Title: PBS2 MAP kinase kinase PBS2 in Saccharomyces cerevisiae

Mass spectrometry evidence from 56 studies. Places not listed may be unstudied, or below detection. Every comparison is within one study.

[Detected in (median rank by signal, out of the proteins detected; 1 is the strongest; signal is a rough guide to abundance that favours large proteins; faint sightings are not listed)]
* cultured cells	#1600 of 3600 (51 studies, middle half 1400 to 1900)
* meiotic cells	#1400 of 2600 (1 study)

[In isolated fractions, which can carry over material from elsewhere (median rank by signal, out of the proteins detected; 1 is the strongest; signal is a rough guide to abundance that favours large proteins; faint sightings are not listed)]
* cultured cells, crude membranes	#570 of 3500 (1 study)
* cultured cells, carbonate-washed membranes	#750 of 2900 (1 study)

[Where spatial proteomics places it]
* cytosol	yeast cells

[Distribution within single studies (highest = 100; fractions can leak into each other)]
* fractions of cultured cells: crude membranes 100, carbonate-washed membranes 80, whole 55, ER membranes, Rtn1 immunoisolation 46
* fractions of cultured cells: 30 kDa filter retentate 100, 50 kDa filter retentate 31, 100 kDa filter retentate 17
* fractions of cultured cells: 78,000 g pellet 100, 24,000 g pellet 43, cytosol 38, 1,000 g pellet 34, down to 6,000 g pellet 23

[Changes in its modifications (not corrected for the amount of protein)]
* S111 phosphorylation (P08018): rapamycin for 1 h vs untreated, in npr1 deletion cells [Saccharomyces cerevisiae cells grown in synthetic dextrose complete medium]: 1.6x lower (n=3)
* S111 phosphorylation (P08018): nitrogen starvation vs exponential growth, wild type [Saccharomyces cerevisiae wild-type cells grown in synthetic dextrose complete medium]: 2x lower (n=6)
* S17 phosphorylation (P08018): 8 days of starvation vs exponential growth, both untreated [Saccharomyces cerevisiae cells grown in SD medium]: quantified only in day 8 untreated (n=3)
* S17 phosphorylation (P08018): nitrogen starvation vs exponential growth, wild type [Saccharomyces cerevisiae wild-type cells grown in synthetic dextrose complete medium]: 3.8x lower (n=6)
* S248 phosphorylation (P08018): 8 days of starvation vs exponential growth, both untreated [Saccharomyces cerevisiae cells grown in SD medium]: 5.2x lower (n=3)
* S248 phosphorylation (P08018): heat shock vs exponential growth, both untreated [Saccharomyces cerevisiae cells grown in SD medium]: 1.7x lower (n=3)
* S248 phosphorylation (P08018): starvation vs exponential growth [Saccharomyces cerevisiae BY4741 cells]: 3.3x lower (n=2)
* S38 phosphorylation (P08018): 8 days of starvation vs exponential growth, both untreated [Saccharomyces cerevisiae cells grown in SD medium]: 2.8x higher (n=3)
* S38 phosphorylation (P08018): nitrogen starvation vs exponential growth, wild type [Saccharomyces cerevisiae wild-type cells grown in synthetic dextrose complete medium]: 1.7x lower (n=6)
* S41 phosphorylation (P08018): nitrogen starvation vs exponential growth, wild type [Saccharomyces cerevisiae wild-type cells grown in synthetic dextrose complete medium]: 2.8x lower (n=6)
* S41 phosphorylation (P08018): starvation vs exponential growth [Saccharomyces cerevisiae BY4741 cells]: 4.3x higher (n=2)
* S68 phosphorylation (P08018): starvation vs exponential growth [Saccharomyces cerevisiae BY4741 cells]: 1.8x higher (n=2)
* S71 phosphorylation (P08018): nitrogen starvation vs exponential growth, wild type [Saccharomyces cerevisiae wild-type cells grown in synthetic dextrose complete medium]: 1.5x lower (n=6)
* S74 phosphorylation (P08018): nitrogen starvation vs exponential growth, wild type [Saccharomyces cerevisiae wild-type cells grown in synthetic dextrose complete medium]: 1.7x lower (n=6)
* S9 phosphorylation (P08018): nitrogen starvation vs exponential growth, wild type [Saccharomyces cerevisiae wild-type cells grown in synthetic dextrose complete medium]: 1.6x lower (n=6)
* T212 phosphorylation (P08018): nitrogen starvation vs exponential growth, wild type [Saccharomyces cerevisiae wild-type cells grown in synthetic dextrose complete medium]: 3.3x lower (n=6)
* T518 phosphorylation (P08018): nitrogen starvation vs exponential growth, wild type [Saccharomyces cerevisiae wild-type cells grown in synthetic dextrose complete medium]: 1.6x lower (n=6)